== LOC_Os03g50160 (Plantacyanin) in Oryza sativa ==

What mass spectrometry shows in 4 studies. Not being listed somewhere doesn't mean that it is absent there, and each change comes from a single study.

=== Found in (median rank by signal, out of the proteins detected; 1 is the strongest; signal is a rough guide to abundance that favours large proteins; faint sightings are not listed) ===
- seedling [#820 of 4200 (1 study)]
- leaf (Oryza sativa with Magnaporthe oryzae) [#890 of 2300 (1 study)]
- leaf [#2200 of 4500 (2 studies, 940 to 3600)]
- shoot [#2300 of 4300 (1 study)]
- shoot (Oryza sativa with Rhizoctonia solani) [#2300 of 4300 (1 study)]